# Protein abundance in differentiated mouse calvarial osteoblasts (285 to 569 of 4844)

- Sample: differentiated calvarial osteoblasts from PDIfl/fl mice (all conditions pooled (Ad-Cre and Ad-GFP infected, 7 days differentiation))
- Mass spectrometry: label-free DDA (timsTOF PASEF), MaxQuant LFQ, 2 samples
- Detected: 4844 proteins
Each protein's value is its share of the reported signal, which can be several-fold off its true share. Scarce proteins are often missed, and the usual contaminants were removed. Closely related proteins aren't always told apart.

- Capg, Macrophage-capping protein — 660 ppm
- Hm13, Signal peptide peptidase — 660 ppm
- Nedd4, E3 ubiquitin-protein ligase NEDD4 — 660 ppm
- Rps29, Small ribosomal subunit protein uS14 — 660 ppm
- Rcn1, Reticulocalbin-1 — 650 ppm
- Fus, RNA-binding protein FUS — 650 ppm
- Hyou1, Hypoxia up-regulated protein 1 — 650 ppm
- Rab7a, Ras-related protein Rab-7a — 650 ppm
- Mdh1, Malate dehydrogenase, cytoplasmic — 650 ppm
- Actr2, Actin-related protein 2 — 640 ppm
- Snd1, Staphylococcal nuclease domain-containing protein 1 — 640 ppm
- Hnrnph1, Heterogeneous nuclear ribonucleoprotein H — 640 ppm
- Arpc4, Actin-related protein 2/3 complex subunit 4 — 640 ppm
- Vdac2, Non-selective voltage-gated ion channel VDAC2 — 640 ppm
- Gnai2, Guanine nucleotide-binding protein G(i) subunit alpha-2 — 630 ppm
- Snrpe, Small nuclear ribonucleoprotein E — 630 ppm
- Rpl15, Large ribosomal subunit protein eL15 — 630 ppm
- Ssr4, Translocon-associated protein subunit delta — 630 ppm
- Cct8, T-complex protein 1 subunit theta — 630 ppm
- Rpl21, Large ribosomal subunit protein eL21 — 630 ppm
- Ybx1, Y-box-binding protein 1 — 630 ppm
- Cct5, T-complex protein 1 subunit epsilon — 630 ppm
- Myadm, Myeloid-associated differentiation marker — 630 ppm
- Clta, Clathrin light chain A — 630 ppm
- Abracl, Costars family protein ABRACL — 630 ppm
- Ganab, Neutral alpha-glucosidase AB — 630 ppm
- Hnrnpm, Heterogeneous nuclear ribonucleoprotein M — 620 ppm
- Ddost, Dolichyl-diphosphooligosaccharide--protein glycosyltransferase 48 kDa subunit — 620 ppm
- Hint1, Adenosine 5'-monophosphoramidase HINT1 — 620 ppm
- Surf4, Surfeit locus protein 4 — 620 ppm
- Ddx5, Probable ATP-dependent RNA helicase DDX5 — 620 ppm
- Arpc1b, Actin-related protein 2/3 complex subunit 1B — 620 ppm
- Banf1, Barrier-to-autointegration factor — 610 ppm
- Zswim8, Zinc finger SWIM domain-containing protein 8 — 610 ppm
- Arl6ip5, PRA1 family protein 3 — 610 ppm
- Ptpa, Serine/threonine-protein phosphatase 2A activator — 610 ppm
- Dad1, Dolichyl-diphosphooligosaccharide--protein glycosyltransferase subunit DAD1 — 610 ppm
- Cs, Citrate synthase, mitochondrial — 610 ppm
- Cct7, T-complex protein 1 subunit eta — 610 ppm
- Ppp1ca, Serine/threonine-protein phosphatase PP1-alpha catalytic subunit — 610 ppm
- Rab11b/Rab11a, Ras-related protein Rab-11B — 610 ppm
- Ddx3x/D1Pas1, ATP-dependent RNA helicase DDX3X — 600 ppm
- Mapre1, Microtubule-associated protein RP/EB family member 1 — 600 ppm
- Cox4i1, Cytochrome c oxidase subunit 4 isoform 1, mitochondrial — 600 ppm
- Macf1, Microtubule-actin cross-linking factor 1, isoforms 1/2/3/4 — 600 ppm
- Afg2a, ATPase family gene 2 protein homolog A — 600 ppm
- Atp5f1d, ATP synthase F(1) complex subunit delta, mitochondrial — 600 ppm
- Sec22b, Vesicle-trafficking protein SEC22b — 600 ppm
- Cct3, T-complex protein 1 subunit gamma — 590 ppm
- Tubb6, Tubulin beta-6 chain — 590 ppm
- Erh, Enhancer of rudimentary homolog — 580 ppm
- Rps21, Small ribosomal subunit protein eS21 — 580 ppm
- Gars1, Glycine--tRNA ligase — 580 ppm
- Pea15, Astrocytic phosphoprotein PEA-15 — 580 ppm
- Pabpc1, Polyadenylate-binding protein 1 — 580 ppm
- Atp5mf, ATP synthase F(0) complex subunit f, mitochondrial — 580 ppm
- Sptbn1, Spectrin beta chain, non-erythrocytic 1 — 570 ppm
- Cct4, T-complex protein 1 subunit delta — 570 ppm
- Erp44, Endoplasmic reticulum resident protein 44 — 570 ppm
- Manf, Mesencephalic astrocyte-derived neurotrophic factor — 570 ppm
- Eloc, Elongin-C — 570 ppm
- Copg1, Coatomer subunit gamma-1 — 570 ppm
- Psma5, Proteasome subunit alpha type-5 — 570 ppm
- Rps6kb1, Ribosomal protein S6 kinase beta-1 — 570 ppm
- Ddx39b, Spliceosome RNA helicase Ddx39b — 560 ppm
- Pcbp2, Poly(rC)-binding protein 2 — 560 ppm
- Capza2, F-actin-capping protein subunit alpha-2 — 560 ppm
- Cox6a1, Cytochrome c oxidase subunit 6A1, mitochondrial — 560 ppm
- Sparc, SPARC — 560 ppm
- Hspb1, Heat shock protein beta-1 — 560 ppm
- Cct6a, T-complex protein 1 subunit zeta — 560 ppm
- Gng12, Guanine nucleotide-binding protein G(I)/G(S)/G(O) subunit gamma-12 — 550 ppm
- Ctsa, Lysosomal protective protein — 550 ppm
- Tmod3, Tropomodulin-3 — 550 ppm
- Rpl28, Large ribosomal subunit protein eL28 — 550 ppm
- Dctn2, Dynactin subunit 2 — 550 ppm
- Rps27l, Small ribosomal subunit protein eS27-like — 550 ppm
- Me1, NADP-dependent malic enzyme — 550 ppm
- Capzb, F-actin-capping protein subunit beta — 540 ppm
- Hsph1, Heat shock protein 105 kDa — 540 ppm
- Bax, Apoptosis regulator BAX — 540 ppm
- Gdi1, Rab GDP dissociation inhibitor alpha — 540 ppm
- Rnh1, Ribonuclease inhibitor — 540 ppm
- Ctnnd1, Catenin delta-1 — 540 ppm
- Copa, Coatomer subunit alpha — 540 ppm
- Hnrnpl, Heterogeneous nuclear ribonucleoprotein L — 540 ppm
- Rab2a, Ras-related protein Rab-2A — 540 ppm
- Thbs1, Thrombospondin-1 — 540 ppm
- Twf1, Twinfilin-1 — 540 ppm
- Hnrnpul1, Heterogeneous nuclear ribonucleoprotein U-like protein 1 — 530 ppm
- Rpl9, Large ribosomal subunit protein uL6 — 530 ppm
- Ppp2r1a, Serine/threonine-protein phosphatase 2A 65 kDa regulatory subunit A alpha isoform — 530 ppm
- Lxn, Latexin — 530 ppm
- Rps15a, Small ribosomal subunit protein uS8 — 530 ppm
- Rab1b, Ras-related protein Rab-1B — 530 ppm
- Cd81, CD81 antigen — 530 ppm
- Rpl34, Large ribosomal subunit protein eL34 — 530 ppm
- Myh10, Myosin-10 — 530 ppm
- Got2, Aspartate aminotransferase, mitochondrial — 530 ppm
- Mtap, S-methyl-5'-thioadenosine phosphorylase — 530 ppm
- Dync1h1, Cytoplasmic dynein 1 heavy chain 1 — 520 ppm
- Phb2, Prohibitin-2 — 520 ppm
- Col2a1, Collagen alpha-1(II) chain — 520 ppm
- Cyb5a, Cytochrome b5 — 520 ppm
- Aldh1a7, Aldehyde dehydrogenase, cytosolic 1 — 520 ppm
- Tmed2, Transmembrane emp24 domain-containing protein 2 — 520 ppm
- Srsf2, Serine/arginine-rich splicing factor 2 — 520 ppm
- Etfb, Electron transfer flavoprotein subunit beta — 520 ppm
- Txndc17, Thioredoxin domain-containing protein 17 — 510 ppm
- Ncl, Nucleolin — 510 ppm
- Znf638, Zinc finger protein 638 — 510 ppm
- Lasp1, LIM and SH3 domain protein 1 — 510 ppm
- H1-3, Histone H1.3 — 510 ppm
- Rab5a, Ras-related protein Rab-5A — 510 ppm
- Nars1, Asparagine--tRNA ligase, cytoplasmic — 510 ppm
- Hnrnpd, Heterogeneous nuclear ribonucleoprotein D0 — 500 ppm
- Mlec, Malectin — 500 ppm
- Psmc2, 26S proteasome regulatory subunit 7 — 500 ppm
- Cttn, Src substrate cortactin — 500 ppm
- Arpc3, Actin-related protein 2/3 complex subunit 3 — 500 ppm
- Glrx3, Glutaredoxin-3 — 500 ppm
- Asph, Aspartyl/asparaginyl beta-hydroxylase — 500 ppm
- Capza1, F-actin-capping protein subunit alpha-1 — 500 ppm
- Cnn1, Calponin-1 — 500 ppm
- Rcn2, Reticulocalbin-2 — 500 ppm
- Rps28, Small ribosomal subunit protein eS28 — 500 ppm
- Rps23, Small ribosomal subunit protein uS12 — 490 ppm
- Sptan1, Spectrin alpha chain, non-erythrocytic 1 — 490 ppm
- Sfn, 14-3-3 protein sigma — 490 ppm
- Ptbp1, Polypyrimidine tract-binding protein 1 — 490 ppm
- Idh1, Isocitrate dehydrogenase [NADP] cytoplasmic — 480 ppm
- Ube2l3, Ubiquitin-conjugating enzyme E2 L3 — 480 ppm
- Tmed9, Transmembrane emp24 domain-containing protein 9 — 480 ppm
- Stip1, Stress-induced-phosphoprotein 1 — 480 ppm
- Pls3, Plastin-3 — 480 ppm
- Txndc12, Thioredoxin domain-containing protein 12 — 480 ppm
- Snrpd3, Small nuclear ribonucleoprotein Sm D3 — 470 ppm
- Prdx6, Peroxiredoxin-6 — 470 ppm
- Ap2a2, AP-2 complex subunit alpha-2 — 470 ppm
- Arcn1, Coatomer subunit delta — 470 ppm
- Atox1, Copper transport protein ATOX1 — 470 ppm
- Ppp2ca, Serine/threonine-protein phosphatase 2A catalytic subunit alpha isoform — 470 ppm
- Nap1l4, Nucleosome assembly protein 1-like 4 — 470 ppm
- Copb1, Coatomer subunit beta — 460 ppm
- Phgdh, D-3-phosphoglycerate dehydrogenase — 460 ppm
- Arpc5, Actin-related protein 2/3 complex subunit 5 — 460 ppm
- Gstm1, Glutathione S-transferase Mu 1 — 460 ppm
- Rpl26, Large ribosomal subunit protein uL24 — 460 ppm
- Tep1, Telomerase protein component 1 — 460 ppm
- Hnrnpc, Heterogeneous nuclear ribonucleoproteins C1/C2 — 460 ppm
- Ipo5, Importin-5 — 460 ppm
- Lpp, Lipoma-preferred partner homolog — 460 ppm
- Ezr, Ezrin — 460 ppm
- Ehd2, EH domain-containing protein 2 — 460 ppm
- Mtco1, Cytochrome c oxidase subunit 1 — 460 ppm
- Gpi, Glucose-6-phosphate isomerase — 460 ppm
- Etfa, Electron transfer flavoprotein subunit alpha, mitochondrial — 460 ppm
- Marcks, Myristoylated alanine-rich C-kinase substrate — 460 ppm
- Pgrmc1, Membrane-associated progesterone receptor component 1 — 460 ppm
- Psmd1, 26S proteasome non-ATPase regulatory subunit 1 — 460 ppm
- Sec61a1, Protein transport protein Sec61 subunit alpha isoform 1 — 450 ppm
- Ddah1, N(G),N(G)-dimethylarginine dimethylaminohydrolase 1 — 450 ppm
- Copb2, Coatomer subunit beta' — 450 ppm
- Acat1, Acetyl-CoA acetyltransferase, mitochondrial — 450 ppm
- Hadha, Trifunctional enzyme subunit alpha, mitochondrial — 450 ppm
- Bcap31, B-cell receptor-associated protein 31 — 450 ppm
- Rpl37a, Large ribosomal subunit protein eL43 — 450 ppm
- Idh2, Isocitrate dehydrogenase [NADP], mitochondrial — 450 ppm
- Cbx3, Chromobox protein homolog 3 — 450 ppm
- Cav1, Caveolin-1 — 450 ppm
- Cnpy2, Protein canopy homolog 2 — 450 ppm
- Acaa1a/Acaa1b, 3-ketoacyl-CoA thiolase A, peroxisomal — 440 ppm
- Iqgap1, Ras GTPase-activating-like protein IQGAP1 — 440 ppm
- Atp5f1c, ATP synthase F(1) complex subunit gamma, mitochondrial — 440 ppm
- Rps27, Small ribosomal subunit protein eS27 — 440 ppm
- Copz1, Coatomer subunit zeta-1 — 440 ppm
- Set, Protein SET — 440 ppm
- Arpc2, Actin-related protein 2/3 complex subunit 2 — 440 ppm
- Elob, Elongin-B — 440 ppm
- Tmem43, Transmembrane protein 43 — 440 ppm
- Asah1, Acid ceramidase — 440 ppm
- Fabp5, Fatty acid-binding protein 5 — 430 ppm
- Sec61b, Protein transport protein Sec61 subunit beta — 430 ppm
- Pnp, Purine nucleoside phosphorylase — 430 ppm
- Col1a2, Collagen alpha-2(I) chain — 430 ppm
- Mvp, Major vault protein — 430 ppm
- Cog3, Conserved oligomeric Golgi complex subunit 3 — 430 ppm
- Dnajb11, DnaJ homolog subfamily B member 11 — 420 ppm
- Prmt1, Protein arginine N-methyltransferase 1 — 420 ppm
- Vamp3, Vesicle-associated membrane protein 3 — 420 ppm
- Sec61g, Protein transport protein Sec61 subunit gamma — 420 ppm
- Dlst, Dihydrolipoyllysine-residue succinyltransferase component of 2-oxoglutarate dehydrogenase complex, mitochondrial — 420 ppm
- Taldo1, Transaldolase — 420 ppm
- Ubr4, E3 ubiquitin-protein ligase UBR4 — 420 ppm
- Btf3, Transcription factor BTF3 — 420 ppm
- Myof, Myoferlin — 420 ppm
- Ier3ip1, Immediate early response 3-interacting protein 1 — 420 ppm
- Aga, N(4)-(beta-N-acetylglucosaminyl)-L-asparaginase — 420 ppm
- Maoa, Amine oxidase [flavin-containing] A — 420 ppm
- Gulp1, PTB domain-containing engulfment adapter protein 1 — 420 ppm
- Lap3, Cytosol aminopeptidase — 420 ppm
- Rars1, Arginine--tRNA ligase, cytoplasmic — 420 ppm
- Ube2d2/Ube2d3, Ubiquitin-conjugating enzyme E2 D2 — 420 ppm
- Phb1, Prohibitin 1 — 420 ppm
- Ergic1, Endoplasmic reticulum-Golgi intermediate compartment protein 1 — 420 ppm
- Hspa4, Heat shock 70 kDa protein 4 — 420 ppm
- Tbc1d2, TBC1 domain family member 2A — 420 ppm
- Drap1, Dr1-associated corepressor — 420 ppm
- Rpl29, Large ribosomal subunit protein eL29 — 420 ppm
- Pdcd6ip, Programmed cell death 6-interacting protein — 420 ppm
- Atp5me, ATP synthase F(0) complex subunit e, mitochondrial — 410 ppm
- Fam114a1, Protein Noxp20 — 410 ppm
- Akr1b1, Aldo-keto reductase family 1 member B1 — 410 ppm
- Ddt, D-dopachrome decarboxylase — 410 ppm
- Pdhb, Pyruvate dehydrogenase E1 component subunit beta, mitochondrial — 410 ppm
- Fasn, Fatty acid synthase — 410 ppm
- Gorasp2, Golgi reassembly-stacking protein 2 — 410 ppm
- Gpx7, Glutathione peroxidase 7 — 410 ppm
- Atp1a1, Sodium/potassium-transporting ATPase subunit alpha-1 — 410 ppm
- Rad23b, UV excision repair protein RAD23 homolog B — 410 ppm
- Cycs, Cytochrome c, somatic — 410 ppm
- Tpp1, Tripeptidyl-peptidase 1 — 410 ppm
- Cand1, Cullin-associated NEDD8-dissociated protein 1 — 410 ppm
- Dynlrb1, Dynein light chain roadblock-type 1 — 400 ppm
- Hdgf, Hepatoma-derived growth factor — 400 ppm
- Rpl38, Large ribosomal subunit protein eL38 — 400 ppm
- Cfl2, Cofilin-2 — 400 ppm
- Txnl1, Thioredoxin-like protein 1 — 400 ppm
- Cbr2, Carbonyl reductase [NADPH] 2 — 400 ppm
- Anp32a, Acidic leucine-rich nuclear phosphoprotein 32 family member A — 400 ppm
- Tcp1, T-complex protein 1 subunit alpha — 400 ppm
- Actr1a, Alpha-centractin — 400 ppm
- Qars1, Glutamine--tRNA ligase — 400 ppm
- Psmb3, Proteasome subunit beta type-3 — 400 ppm
- Atp1b3, Sodium/potassium-transporting ATPase subunit beta-3 — 400 ppm
- Anxa7, Annexin A7 — 400 ppm
- Ssr1, Translocon-associated protein subunit alpha — 400 ppm
- Asns, Asparagine synthetase [glutamine-hydrolyzing] — 400 ppm
- Psmc3, 26S proteasome regulatory subunit 6A — 400 ppm
- Vwa5a, von Willebrand factor A domain-containing protein 5A — 400 ppm
- Ptges3, Prostaglandin E synthase 3 — 400 ppm
- Aco2, Aconitate hydratase, mitochondrial — 400 ppm
- Vdac3, Non-selective voltage-gated ion channel VDAC3 — 390 ppm
- Vapa, Vesicle-associated membrane protein-associated protein A — 390 ppm
- Glrx, Glutaredoxin-1 — 390 ppm
- C1qbp, Complement component 1 Q subcomponent-binding protein, mitochondrial — 390 ppm
- Galk1, Galactokinase — 390 ppm
- Rsu1, Ras suppressor protein 1 — 390 ppm
- Anxa4, Annexin A4 — 390 ppm
- Cox5b, Cytochrome c oxidase subunit 5B, mitochondrial — 390 ppm
- Psmd2, 26S proteasome non-ATPase regulatory subunit 2 — 390 ppm
- Otub1, Ubiquitin thioesterase OTUB1 — 390 ppm
- Cbr1, Carbonyl reductase [NADPH] 1 — 390 ppm
- Plod3, Multifunctional procollagen lysine hydroxylase and glycosyltransferase LH3 — 390 ppm
- Hmox1, Heme oxygenase 1 — 390 ppm
- Ddah2, Putative hydrolase DDAH2 — 390 ppm
- Sar1a, Small COPII coat GTPase SAR1A — 390 ppm
- Psmc6, 26S proteasome regulatory subunit 10B — 390 ppm
- Rpl36a, Large ribosomal subunit protein eL42 — 390 ppm
- Pa2g4, Proliferation-associated protein 2G4 — 390 ppm
- Sar1b, Small COPII coat GTPase SAR1B — 380 ppm
- Eif1/Eif1b, Eukaryotic translation initiation factor 1 — 380 ppm
- Psmd11, 26S proteasome non-ATPase regulatory subunit 11 — 380 ppm
- Hnrnpf, Heterogeneous nuclear ribonucleoprotein F — 380 ppm
- Psma6, Proteasome subunit alpha type-6 — 380 ppm
- Srsf3, Serine/arginine-rich splicing factor 3 — 380 ppm
- Psmb2, Proteasome subunit beta type-2 — 380 ppm
- Usp19, Ubiquitin carboxyl-terminal hydrolase 19 — 380 ppm
- Acly, ATP-citrate synthase — 380 ppm
- Arl8a, ADP-ribosylation factor-like protein 8A — 380 ppm
- Hnrnpa0, Heterogeneous nuclear ribonucleoprotein A0 — 380 ppm
- Psmd6, 26S proteasome non-ATPase regulatory subunit 6 — 380 ppm
- Scp2, Sterol carrier protein 2 — 380 ppm
- Uggt1, UDP-glucose:glycoprotein glucosyltransferase 1 — 370 ppm
- Palld, Palladin — 370 ppm
- Ppa1, Inorganic pyrophosphatase — 370 ppm
- Pygb, Glycogen phosphorylase, brain form — 370 ppm
- Cox6b1, Cytochrome c oxidase subunit 6B1 — 370 ppm
- Flii, Protein flightless-1 homolog — 370 ppm
- Ilk, Scaffold protein ILK — 370 ppm
- Epdr1, Mammalian ependymin-related protein 1 — 370 ppm
- Ikbip, Inhibitor of nuclear factor kappa-B kinase-interacting protein — 370 ppm
- Adk, Adenosine kinase — 370 ppm
- Tpd52l2, Tumor protein D54 — 370 ppm
- Nedd4l, E3 ubiquitin-protein ligase NEDD4-like — 370 ppm